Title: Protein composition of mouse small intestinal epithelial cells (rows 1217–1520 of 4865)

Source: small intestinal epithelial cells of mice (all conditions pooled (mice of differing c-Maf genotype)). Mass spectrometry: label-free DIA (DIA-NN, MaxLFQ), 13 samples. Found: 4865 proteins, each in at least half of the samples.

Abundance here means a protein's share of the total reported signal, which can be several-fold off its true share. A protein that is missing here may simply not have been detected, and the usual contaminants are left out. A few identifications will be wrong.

1217. Psmd6	0.012%
1218. Gal3st2	0.012%
1219. Gpaa1	0.012%
1220. Ubtf	0.012%
1221. Itpr3	0.012%
1222. Tram1	0.012%
1223. Abhd6	0.012%
1224. Galnt1	0.012%
1225. Hnrnpll	0.012%
1226. Hnrnpa0	0.012%
1227. Slc12a7	0.012%
1228. Faf2	0.012%
1229. Man1a2	0.012%
1230. Snrpa1	0.012%
1231. Ddx27	0.012%
1232. Tagln2	0.012%
1233. Cdhr2	0.012%
1234. Arhgef1	0.012%
1235. Eci2	0.012%
1236. Dhcr7	0.012%
1237. Gm1123	0.012%
1238. Dars1	0.012%
1239. Reep6	0.012%
1240. Nsf	0.012%
1241. Rab5b	0.012%
1242. Dpp3	0.012%
1243. Sco1	0.012%
1244. Lrrc47	0.012%
1245. Sec24c	0.012%
1246. Eif3b	0.012%
1247. Ipo5	0.012%
1248. Mpdu1	0.012%
1249. Clca3b	0.012%
1250. Eif3d	0.012%
1251. Kif13a	0.012%
1252. Clic5	0.012%
1253. Ndufv2	0.012%
1254. Comt	0.012%
1255. Copz1	0.012%
1256. Tpt1	0.012%
1257. Cbr1	0.012%
1258. Hnrnpr	0.012%
1259. Akr7a2	0.012%
1260. Abat	0.012%
1261. S100a10	0.012%
1262. Asph	0.012%
1263. Ahcyl2/Ahcyl1	0.012%
1264. Ptges2	0.012%
1265. Stoml2	0.012%
1266. Bphl	0.012%
1267. Sdhc	0.012%, detected in 12 of 13
1268. Mrpl2	0.012%
1269. Bri3bp	0.012%
1270. Fam162a	0.012%
1271. Nt5c	0.012%
1272. Snrpf	0.012%
1273. Pdia5	0.012%
1274. Mthfd1l	0.012%
1275. Fndc3a	0.012%
1276. Rnf213	0.012%
1277. Ahsa1	0.012%
1278. Lrp1	0.012%
1279. St14	0.012%
1280. Klc4	0.012%
1281. Prxl2b	0.012%
1282. Vwa5a	0.012%
1283. Mrpl22	0.012%
1284. Snx1	0.012%
1285. Pnpt1	0.012%
1286. Sf3a1	0.012%
1287. Ephx2	0.012%
1288. Itgb4	0.012%
1289. Ube2k	0.012%
1290. Pgm2	0.012%
1291. Acsf2	0.012%
1292. Ywhag	0.012%
1293. Psmb4	0.012%
1294. Npepps	0.012%
1295. Naga	0.012%
1296. Stx5	0.012%
1297. Tcea1	0.011%
1298. Tfam	0.011%
1299. Cse1l	0.011%
1300. Dync1h1	0.011%
1301. Apmap	0.011%
1302. Mta2	0.011%
1303. Ctsa	0.011%
1304. Abcb7	0.011%
1305. Selenbp1	0.011%
1306. Tmem160	0.011%
1307. Mpc1	0.011%
1308. Cct5	0.011%
1309. Slc6a19	0.011%
1310. Mrps23	0.011%
1311. Smpd3	0.011%
1312. Sri	0.011%
1313. Mki67	0.011%
1314. Cpne3	0.011%
1315. C1galt1	0.011%
1316. Adss2	0.011%
1317. Emc1	0.011%
1318. Mcm5	0.011%
1319. Acp6	0.011%
1320. Hprt1	0.011%
1321. Tjp3	0.011%
1322. Camk1d	0.011%, detected in 12 of 13
1323. Cbx3	0.011%
1324. Mical1	0.011%
1325. Cluh	0.011%
1326. Mif	0.011%
1327. Sqle	0.011%
1328. Mgat4c	0.011%
1329. Pc	0.011%
1330. Rdh9	0.011%
1331. Mme	0.011%
1332. Cand1	0.011%
1333. Arl8a/Arl8b	0.011%
1334. Ndufb7	0.011%
1335. Tmsb4x	0.011%
1336. Coq4	0.011%
1337. Derl1	0.011%
1338. Khsrp	0.011%
1339. Ufsp2	0.011%
1340. Eif4g1	0.011%
1341. Ndufaf2	0.011%
1342. Hmgcl	0.011%
1343. Trim28	0.011%
1344. Ndufb6	0.011%
1345. Itga3	0.011%
1346. Dhcr24	0.011%
1347. Alg5	0.011%
1348. Gsn	0.011%
1349. Psmb8	0.011%
1350. Ehd1	0.011%
1351. Qdpr	0.011%
1352. Ruvbl2	0.011%
1353. Mrps18a	0.011%
1354. Erlin1	0.011%
1355. Prkcd	0.011%
1356. Pam16	0.011%
1357. Cdc37	0.011%
1358. Prodh	0.011%
1359. Gar1	0.011%
1360. Vps29	0.011%
1361. Mrpl45	0.011%
1362. Shmt1	0.011%
1363. Eif5	0.011%
1364. Tmem214	0.011%
1365. Iars1	0.011%
1366. Capn1	0.011%
1367. Mrps7	0.011%
1368. Pitrm1	0.011%
1369. Sec63	0.011%
1370. Eps8l2	0.011%
1371. Dync1li1	0.011%
1372. Coq7	0.011%
1373. Alg9	0.011%
1374. Armc10	0.011%
1375. Srrt	0.011%
1376. Tjp1	0.011%
1377. Copg1	0.011%
1378. Cope	0.011%
1379. Adgrg7	0.011%
1380. Fam234b	0.01%
1381. Ddx39b	0.01%
1382. Prxl2a	0.01%
1383. Atp8b1	0.01%
1384. Igtp	0.01%
1385. Tpm1	0.01%
1386. Akr1b1	0.01%
1387. Mrps28	0.01%
1388. Ppp5c	0.01%
1389. Pkp3	0.01%
1390. Smc1a	0.01%
1391. Celf1	0.01%
1392. Clptm1	0.01%
1393. Larp1	0.01%
1394. Gucy2c	0.01%
1395. Ndrg3	0.01%
1396. Slc4a4	0.01%
1397. Acsm3	0.01%
1398. Ifitm3	0.01%
1399. Hgs	0.01%
1400. Cr1l	0.01%
1401. Nckap1	0.01%
1402. Usp10	0.01%
1403. Anp32b	0.01%
1404. Ush1c	0.01%
1405. Coq6	0.01%
1406. Emc6	0.01%
1407. Acad11	0.01%
1408. Tmx2	0.01%
1409. Golgb1	0.01%
1410. Rbbp7	0.01%
1411. Tap1	0.01%
1412. Gart	0.01%
1413. Galnt12	0.01%
1414. C1qbp	0.01%
1415. Nup98	0.01%
1416. Nck1	0.01%
1417. Mmut	0.01%
1418. Snu13	0.01%
1419. Ethe1	0.01%
1420. Glyr1	0.01%
1421. Muc3	0.01%
1422. Cyp2c65	0.01%
1423. Abcg2	0.01%
1424. Opa1	0.01%
1425. Acsf3	0.01%
1426. Napg	0.01%
1427. Acbd3	0.01%
1428. Actn1	0.01%
1429. Rab3a	0.01%
1430. B4galt1	0.01%
1431. Casp3	0.01%
1432. Gale	0.01%
1433. Eif3i	0.01%
1434. Exoc1	0.0099%
1435. Mrpl10	0.0099%
1436. Dpm1	0.0099%
1437. Psmd3	0.0099%
1438. Aaas	0.0099%
1439. Prss1	0.0099%, detected in 8 of 13
1440. Ube2d3/Ube2d2	0.0099%
1441. Coro7	0.0099%
1442. U2surp	0.0099%
1443. Eif3e	0.0099%
1444. Ptcd3	0.0099%
1445. Gcn1	0.0099%
1446. Nasp	0.0098%
1447. Mrpl24	0.0098%
1448. Hccs	0.0098%
1449. Oxa1l	0.0098%
1450. Mrpl21	0.0098%
1451. Hsd11b2	0.0097%
1452. Golga5	0.0097%
1453. Baz1b	0.0097%
1454. Smarca4	0.0097%
1455. Cnp	0.0097%
1456. Ssrp1	0.0097%
1457. Eif4g2	0.0097%
1458. Cyfip1	0.0097%
1459. U2af1	0.0097%
1460. Mrpl58	0.0097%
1461. Cul1	0.0097%, detected in 12 of 13
1462. Prpsap2/Prpsap1	0.0097%
1463. Nampt	0.0097%
1464. Mrpl23	0.0096%
1465. Nudt19	0.0096%
1466. Ifi27l2b	0.0096%
1467. Atp5pf	0.0096%
1468. Rab8a	0.0096%
1469. Tnpo2	0.0096%
1470. Ptgfrn	0.0096%
1471. Timm21	0.0096%
1472. Olfm4	0.0096%
1473. Sf3b1	0.0096%
1474. Pipox	0.0096%
1475. Tpr	0.0096%
1476. Ifngr1	0.0096%
1477. Pfas	0.0095%
1478. Hip1r	0.0095%
1479. C1galt1c1	0.0095%
1480. Khk	0.0095%
1481. Apoe	0.0095%
1482. Epb41l2	0.0095%
1483. Tbrg4	0.0095%
1484. Decr2	0.0095%
1485. Fubp1	0.0095%
1486. Ddx17	0.0095%
1487. Clta	0.0095%
1488. Mtch1	0.0095%
1489. Atp6v0a2	0.0095%
1490. Supv3l1	0.0094%
1491. Sccpdh	0.0094%
1492. Pdcd10	0.0094%
1493. Smpd2	0.0094%
1494. Serhl	0.0094%
1495. Rad21	0.0094%
1496. Fam3c	0.0094%
1497. Erh	0.0094%
1498. Lrrfip2	0.0094%
1499. Cd63	0.0094%
1500. Tfg	0.0094%
1501. Pdlim5	0.0094%
1502. Prkag1	0.0093%
1503. Pmpca	0.0093%
1504. Abce1	0.0093%
1505. Slc30a7	0.0093%
1506. Tomm40	0.0093%
1507. Tmem126a	0.0093%
1508. Nrdc	0.0093%
1509. Fen1	0.0093%
1510. Eif3a	0.0093%
1511. Nucks1	0.0093%
1512. Tgfbi	0.0092%
1513. Mrps31	0.0092%
1514. Nagk	0.0092%
1515. Gspt2/Gspt1	0.0092%
1516. Srsf6	0.0092%
1517. Wdr33	0.0092%
1518. Rangap1	0.0092%
1519. Bche	0.0092%
1520. Psme3	0.0092%